Drosha, Ribonuclease 3 in Mus musculus

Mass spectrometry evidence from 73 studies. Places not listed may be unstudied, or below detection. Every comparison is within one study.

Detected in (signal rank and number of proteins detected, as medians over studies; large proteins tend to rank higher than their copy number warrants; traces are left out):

MIN6 cells — no. 410 of 8300 (1 study)
activated CD4+ T cells — no. 1700 of 4800 (1 study)
neural progenitor cells — no. 2100 of 6300 (1 study)
E0771 cells — no. 2300 of 6000 (1 study)
Neuro-2a cells — no. 2500 of 7200 (2 studies, 1300 to 3800)
spermatogonia — no. 2400 of 5900 (2 studies, 2300 to 2600)
embryo head — no. 3100 of 7400 (1 study)
spermatocytes — no. 3200 of 7000 (1 study)
embryonic stem cells — no. 3200 of 6600 (10 studies, middle half 2800 to 3500)
embryo — no. 3000 of 5700 (1 study)
posterior presomitic mesoderm — no. 3500 of 7400 (1 study)
anterior presomitic mesoderm — no. 3700 of 7500 (1 study)
mIMCD3 cells — no. 3200 of 5400 (1 study)
CD8+ T cells — no. 3800 of 7700 (3 studies, 3600 to 5000)
ML-1 cells — no. 3700 of 7100 (1 study)
iKras PDAC cells — no. 3100 of 5100 (1 study)
MH22a cells — no. 3500 of 6300 (1 study)
B16-F10 cells — no. 3800 of 7400 (1 study)
somites — no. 3900 of 7500 (1 study)
head — no. 3500 of 5800 (1 study)
lung — no. 3900 of 7300 (2 studies, 3200 to 4700)
colon — no. 3900 of 7000 (2 studies, 1100 to 6600)
blood progenitor cells — no. 4300 of 8300 (1 study)
kidney tubules — no. 3900 of 6600 (1 study)
cultured microglia — no. 4100 of 7000 (1 study)
neuroblastoma tumor — no. 4400 of 8200 (2 studies, 4400 to 4500)
spleen — no. 4600 of 8600 (2 studies, 3800 to 5400)
round spermatids — no. 4100 of 7000 (1 study)
Th2 cells — no. 4200 of 7200 (2 studies, 3800 to 4600)
NSC-34 cells — no. 3900 of 6300 (1 study)
forearm bone — no. 4000 of 6400 (1 study)
spinal cord neural stem cells — no. 3700 of 5400 (1 study)
embryonic fibroblasts — no. 4300 of 6900 (5 studies, 3300 to 6100)
CGR8 cells — no. 4000 of 6000 (1 study)
B cells — no. 4700 of 7500 (1 study)
bone marrow inflammatory monocytes — no. 4400 of 6700 (1 study)
pluripotent stem cells — no. 4600 of 7000 (1 study)
IMG microglial cells — no. 4700 of 7300 (1 study)
T cells — no. 4700 of 7400 (1 study)
NIH-3T3 cells — no. 4600 of 6800 (1 study)
lymph node T cells — no. 4700 of 7000 (1 study)
CD4+ T cells — no. 5000 of 7400 (2 studies, 4900 to 5200)
spinal cord stem cell cultures — no. 5400 of 7700 (1 study)
hepatoma cells — no. 5800 of 8600 (1 study)
hippocampal neurons — no. 5600 of 8000 (1 study)
glomeruli — no. 6600 of 9700 (1 study)

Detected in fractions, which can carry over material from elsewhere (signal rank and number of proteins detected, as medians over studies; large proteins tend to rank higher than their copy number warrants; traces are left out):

iKras PDAC cells, OOPS organic phase — no. 640 of 2800 (1 study)
embryonic stem cells, chromatin — no. 1700 of 7900 (1 study)

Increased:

anti-CD40 + IL-4 (40 h) vs naive — B cells purified from lymph nodes of adult C57BL/6 mice — 1.9x (n=3)
anti-IgM (40 h) vs naive — B cells purified from lymph nodes of adult C57BL/6 mice — 2.6x (n=3)
anti-IgM + anti-CD40 (40 h) vs naive — B cells purified from lymph nodes of adult C57BL/6 mice — 3.6x (n=3)
anti-IgM + anti-CD40 + IL-4 (40 h) vs naive — B cells purified from lymph nodes of adult C57BL/6 mice — 3.4x (n=3)
anti-IgM + IL-4 (40 h) vs naive — B cells purified from lymph nodes of adult C57BL/6 mice — 3.4x (n=3)
4 weeks vs 1 week of age — brain of C57BL/6J mice — 1.7x (n=9)
CD3/CD28 stimulation for 48 h vs not stimulated, Foxk1 knockout — CD8+ T cells from wild-type mice — 1.8x (n=4)
Lonp1 siRNA knockdown (48 h) vs non-targeting siRNA — immortalized mouse embryonic fibroblasts — quantified only in LONP1 KD (n=3)
Clpp knockout plus Lonp1 knockdown vs control — immortalized mouse embryonic fibroblasts — quantified only in CLPP KO + LONP1 KD (n=3)
Lonp1 siRNA knockdown vs non-targeting siRNA, both in Clpp knockout cells — immortalized mouse embryonic fibroblasts — quantified only in CLPP KO + LONP1 KD (n=3)
2iL to serum/LIF for 1 day vs 2iL — mouse E14Tg2a embryonic stem cells — 1.7x (n=3)
2iL to serum/LIF for 7 days vs 2iL — mouse E14Tg2a embryonic stem cells — 1.6x (n=3)
XO vs XX wild type — female 1.8 XX mouse embryonic stem cells — 1.6x (n=6)
48 h vs 0 h — mouse embryonic stem cell-derived gastruloids — 1.7x (n=3)
wild-type Citrobacter rodentium infection vs uninfected — intestinal epithelial cells isolated from the colon of mice — 1.5x (n=2)
4 weeks vs 1 week of age — kidney of C57BL/6J mice — 1.5x (n=10)
osmotic stress (sucrose 450 mosm/L, 24 h) vs control medium, both Bpgm knockdown — mouse embryonic fibroblast (MEF) cells — 1.6x (n=5)
early pachytene vs zygotene spermatocytes — sorted male germ cells from mouse testis — 2.3x (n=3)

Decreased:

zygotene vs leptotene spermatocytes — sorted male germ cells from mouse testis — 4.4x (n=3)
4 weeks vs 1 week of age — spleen of C57BL/6J mice — 1.7x (n=10)

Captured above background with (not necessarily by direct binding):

anti-GR pull-down vs IgG pull-down, in wild-type cells — anti-GR ChIP pull-downs from mouse embryonic fibroblasts — quantified only in wild-type GR (n=3)
Klf2 pull-down vs control pull-down — nuclear extracts of mouse embryonic stem cells incubated with beads — 2.2x (n=2, technical repeats)
Biotin-pd7SK pull-down vs scrambled Biotin-scr control — streptavidin pull-downs with biotinylated RNA oligonucleotides from lysate of mouse NSC-34 cells — quantified only in 7SK pull-down (n=3)